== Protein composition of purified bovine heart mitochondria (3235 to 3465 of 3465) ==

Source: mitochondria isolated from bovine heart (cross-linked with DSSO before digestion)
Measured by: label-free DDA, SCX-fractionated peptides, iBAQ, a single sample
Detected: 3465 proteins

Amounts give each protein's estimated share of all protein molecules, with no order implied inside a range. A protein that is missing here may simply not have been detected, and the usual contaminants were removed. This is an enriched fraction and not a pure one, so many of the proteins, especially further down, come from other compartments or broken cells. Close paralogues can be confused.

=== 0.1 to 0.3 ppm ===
PDZ domain-containing protein (A0A3Q1N924)
Uncharacterized protein (A0A3Q1NCU9)
ATP binding cassette subfamily C member 9 (ABCC9)
Apoptotic chromatin condensation inducer 1 (ACIN1)
ADAM metallopeptidase domain 15 (ADAM15)
ADAM metallopeptidase domain 22 (ADAM22)
Uncharacterized protein (AKAP13)
A-kinase anchoring protein 9 (AKAP9)
RAC-alpha serine/threonine-protein kinase (AKT1)
AP-3 complex subunit beta-1 (AP3B1)
Armadillo-like helical domain containing 3 (ARMH3)
V-type proton ATPase catalytic subunit A (ATP6V1A)
Bridging integrator 3 (BIN3)
Complement C1r (C1R)
Chromosome 20 C5orf51 homolog (C20H5orf51)
Complement C8 alpha chain (C8A)
CD248 molecule (CD248)
CD38 molecule (CD38)
Cingulin like 1 (CGNL1)
Cardiomyopathy associated 5 (CMYA5)
Uncharacterized protein (COL6A5)
Ceruloplasmin (CP)
Cullin 7 (CUL7)
Dishevelled associated activator of morphogenesis 2 (DAAM2)
DNA damage-binding protein 1 (DDB1)
UDENN domain-containing protein (DENND1B)
DEAH-box helicase 15 (DHX15)
Dpy-19 like C-mannosyltransferase 3 (DPY19L3)
Desmoglein 2 (DSG2)
EEFSEC protein (EEFSEC)
EH domain binding protein 1 like 1 (EHBP1L1)
EGF domain-specific O-linked N-acetylglucosamine transferase (EOGT)
Epidermal growth factor receptor pathway substrate 8 (EPS8)
EXTL3 protein (EXTL3)
Coagulation factor V (F5)
Protein FAM114A2 (FAM114A1)
C13H10ORF38 protein (FAM171A1)
Fatty acid synthase (FASN)
Fibulin 2 (FBLN2)
FYVE, RhoGEF and PH domain containing 5 (FGD5)
Formin homology 2 domain containing 3 (FHOD3)
Far upstream element binding protein 1 (FUBP1)
GARS protein (GARS)
Golgi brefeldin A resistant guanine nucleotide exchange factor 1 (GBF1)
Glutathione peroxidase 7 (GPX7)
G protein-coupled receptor kinase 5 (GRK5)
HECT, UBA and WWE domain containing 1, E3 ubiquitin protein ligase (HUWE1)
IQ motif and Sec7 domain 1 (IQSEC1)
Inositol-3-phosphate synthase 1 (ISYNA1)
Integrin beta-2 (ITGB2)
Inositol 1,4,5-trisphosphate-gated calcium channel ITPR1 (ITPR1)
Tyrosine-protein kinase (JAK1)
DUF4592 domain-containing protein (KIAA1211)
KIAA1217 (KIAA1217)
KIAA1671 (KIAA1671)
L1 cell adhesion molecule (L1CAM)
Lipin 1 (LPIN1)
Latent-transforming growth factor beta-binding protein 2 (LTBP2)
LysM and putative peptidoglycan-binding domain-containing protein 1 (LYSMD1)
MAD1L1 protein (MAD1L1)
alpha-1,2-Mannosidase (MAN1C1)
Alpha-mannosidase (MAN2A1)
Mitogen-activated protein kinase kinase kinase kinase (MAP4K3)
MICAL-like protein 1 (MICALL1)
Multiple PDZ domain crumbs cell polarity complex component (MPDZ)
Serine/threonine-protein kinase mTOR (MTOR)
Major vault protein (MVP)
Interferon-induced GTP-binding protein Mx1 (MX1)
Asparagine--tRNA ligase, cytoplasmic (NARS)
NFKB2 protein (NFKB2)
Nitric oxide synthase 3 (NOS3)
Nebulin related anchoring protein (NRAP)
Nardilysin convertase (NRDC)
5-nucleotidase domain containing 2 (NT5DC2)
Oxysterol-binding protein (OSBP2)
Oxysterol-binding protein (OSBPL8)
Peptidyl-glycine alpha-amidating monooxygenase (PAM)
Par-3 family cell polarity regulator (PARD3)
Protocadherin 7 (PCDH7)
PDS5 cohesin associated factor B (PDS5B)
PGM2L1 protein (PGM2L1)
Phosphorylase kinase catalytic subunit gamma 1 (PHKG1)
Phosphatidylinositol 3-kinase catalytic subunit type 3 (PIK3C3)
Putative phospholipase B-like 2 (PLBD2)
PTPRF interacting protein alpha 1 (PPFIA1)
KLRAQ1 protein (PPP1R21)
Proline rich basic protein 1 (PROB1)
Pre-mRNA processing factor 38B (PRPF38B)
Proline rich coiled-coil 2C (PRRC2C)
26S proteasome regulatory subunit 6B (PSMC4)
26S proteasome non-ATPase regulatory subunit 1 (PSMD1)
ANK_REP_REGION domain-containing protein (PSMD10)
Prostaglandin F2 receptor inhibitor (PTGFRN)
Prostaglandin reductase 2 (PTGR2)
Protein tyrosine phosphatase, non-receptor type 23 (PTPN23)
Protein tyrosine phosphatase, receptor type G (PTPRG)
Protein tyrosine phosphatase, receptor type K (PTPRK)
Protein tyrosine phosphatase, receptor type S (PTPRS)
Pyrroline-5-carboxylate reductase 1, mitochondrial (PYCR1)
Rab5 GDP/GTP exchange factor (RABGEF1)
Ral GTPase activating protein non-catalytic beta subunit (RALGAPB)
RNA binding motif protein 20 (RBM20)
RNA binding motif protein 25 (RBM25)
RNA-binding protein 4 (RBM4)
RNA-binding protein 5 (RBM5)
Mitochondrial Rho GTPase 2 (RHOT2)
Rho-associated protein kinase (ROCK1)
Uncharacterized protein (RUFY1)
Somatomedin-B and thrombospondin type-1 domain-containing protein (SBSPON)
SR-related CTD associated factor 11 (SCAF11)
Sodium channel protein (SCN5A)
Splicing factor 3b subunit 1 (SF3B1)
Splicing factor 3b subunit 2 (SF3B2)
Splicing factor proline and glutamine rich (SFPQ)
Solute carrier family 12 member 2 (SLC12A2)
Solute carrier family 30 member 1 (SLC30A1)
Uncharacterized protein (SMARCC1)
Structural maintenance of chromosomes protein 1A (SMC1A)
Structural maintenance of chromosomes flexible hinge domain containing 1 (SMCHD1)
SPARC related modular calcium binding 1 (SMOC1)
Small nuclear ribonucleoprotein U5 subunit 200 (SNRNP200)
U5 small nuclear ribonucleoprotein 40 kDa protein (SNRNP40)
Uncharacterized protein (SRGAP2)
SRSF protein kinase 1 (SRPK1)
Serine and arginine repetitive matrix 1 (SRRM1)
Striatin interacting protein 2 (STRIP2)
Striatin 4 (STRN4)
Sushi domain containing 2 (SUSD2)
Synaptic vesicle glycoprotein 2C (SV2C)
Spectrin repeat containing nuclear envelope protein 2 (SYNE2)
Deoxyribonuclease TATDN1 (TATDN1)
Telomeric repeat binding factor 2 (TERF2)
Tyrosine 3-monooxygenase (TH)
Uncharacterized protein (TNNI3K)
Tumor protein p53 binding protein 1 (TP53BP1)
E3 ubiquitin-protein ligase TRIP12 (TRIP12)
Gamma-tubulin complex component (TUBGCP2)
Ubiquitin like modifier activating enzyme 6 (UBA6)
Ubiquitination factor E4B (UBE4B)
Ubiquitin specific peptidase 7 (USP7)
Vacuolar protein sorting 45 homolog (VPS45)
VPS50, EARP/GARPII complex subunit (VPS50)
WD repeat domain 47 (WDR47)
WD repeat domain 81 (WDR81)
Palmitoyltransferase ZDHHC5 (ZDHHC5)
DBIRD complex subunit ZNF326 (ZNF326)

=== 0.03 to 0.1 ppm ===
ANK_REP_REGION domain-containing protein (A0A3Q1M5R6)
Uncharacterized protein (A0A3Q1NIU4)
ATP-binding cassette sub-family F member 2 (ABCF2)
Acetyl-CoA carboxylase beta (ACACB)
Acyl-CoA dehydrogenase family member 11 (ACAD11)
Acyl-coenzyme A oxidase (ACOX2)
Adducin 2 (ADD2)
PDZ domain-containing protein (AHNAK2)
AP-1 complex subunit gamma (AP1G1)
Rho GTPase-activating protein 29 (ARHGAP29)
Rho GTPase activating protein 31 (ARHGAP31)
ArfGAP with SH3 domain, ankyrin repeat and PH domain 2 (ASAP2)
Bromodomain adjacent to zinc finger domain 1B (BAZ1B)
Uncharacterized protein (C4A)
Ca2+-dependent secretion activator (CADPS)
CC2D1A protein (CC2D1A)
CDC42 binding protein kinase beta (CDC42BPB)
Conserved oligomeric Golgi complex subunit 4 (COG4)
Fibrillar collagen NC1 domain-containing protein (COL5A1)
Uncharacterized protein (DIAPH1)
Uncharacterized protein (DNAH11)
Dedicator of cytokinesis 1 (DOCK1)
Dedicator of cytokinesis 11 (DOCK11)
Dedicator of cytokinesis 7 (DOCK7)
Engulfment and cell motility 1 (ELMO1)
Fermitin family homolog 3 (FERMT3)
GRB2-associated-binding protein 1 (GAB1)
GRIP and coiled-coil domain containing 2 (GCC2)
Gem nuclear organelle associated protein 5 (GEMIN5)
Glycerol-3-phosphate acyltransferase 4 (GPAT4)
2-hydroxyacyl-CoA lyase 1 (HACL1)
Hepatocyte growth factor-regulated tyrosine kinase substrate (HGS)
Huntingtin interacting protein 1 related (HIP1R)
Uncharacterized protein (HMCN2)
Huntingtin (HTT)
E3 ubiquitin-protein ligase (ITCH)
Kinesin family member 1C (KIF1C)
La ribonucleoprotein domain family member 4B (LARP4B)
LEM domain containing 3 (LEMD3)
LEO1 homolog, Paf1/RNA polymerase II complex component (LEO1)
Lethal(2) giant larvae protein homolog 1 (LLGL1)
RING-type domain-containing protein (LOC509283)
[F-actin]-monooxygenase MICAL3 (MICAL3)
MYC binding protein 2, E3 ubiquitin protein ligase (MYCBP2)
Myosin XVIIIB (MYO18B)
AAA domain-containing protein (NAV1)
Nischarin (NISCH)
Nucleoporin 205 (NUP205)
Phosphodiesterase 4D interacting protein (PDE4DIP)
Piezo-type mechanosensitive ion channel component (PIEZO1)
Plakophilin 4 (PKP4)
Protein phosphatase 1 regulatory subunit 3A (PPP1R3A)
26S proteasome non-ATPase regulatory subunit 3 (PSMD3)
Pumilio RNA binding family member 1 (PUM1)
RAB3 GTPase activating non-catalytic protein subunit 2 (RAB3GAP2)
Retinoic acid induced 14 (RAI14)
Ral GTPase activating protein catalytic alpha subunit 1 (RALGAPA1)
RB binding protein 6, ubiquitin ligase (RBBP6)
Retinol saturase (RETSAT)
Inactive rhomboid protein 1 (RHBDF1)
Chaperone Ric-8A (RIC8A)
Regulatory associated protein of MTOR complex 1 (RPTOR)
SET binding factor 1 (SBF1)
SET binding factor 2 (SBF2)
Selenocysteine lyase (SCLY)
Sidekick cell adhesion molecule 1 (SDK1)
Shroom family member 4 (SHROOM4)
Signal induced proliferation associated 1 like 2 (SIPA1L2)
SKI2 subunit of superkiller complex (SKIV2L)
Solute carrier family 38 member 10 (SLC38A10)
SAFB like transcription modulator (SLTM)
Stabilin 1 (STAB1)
TBC1 domain family member 4 (TBC1D4)
Trio Rho guanine nucleotide exchange factor (TRIO)
Ubiquitin specific peptidase 28 (USP28)
Vacuolar protein sorting-associated protein 33B (VPS33B)
Zyg-11 related cell cycle regulator (ZER1)
Zinc finger ZZ-type and EF-hand domain containing 1 (ZZEF1)

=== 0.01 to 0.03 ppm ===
CCR4-NOT transcription complex subunit 1 (CNOT1)
HECT domain-containing protein (HECTD4)
Nucleoporin 98 (NUP98)
SNF related kinase (SNRK)
Tetratricopeptide repeat, ankyrin repeat and coiled-coil containing 1 (TANC1)
E3 ubiquitin-protein ligase (UBR1)
Vacuolar protein sorting 13 homolog D (VPS13D)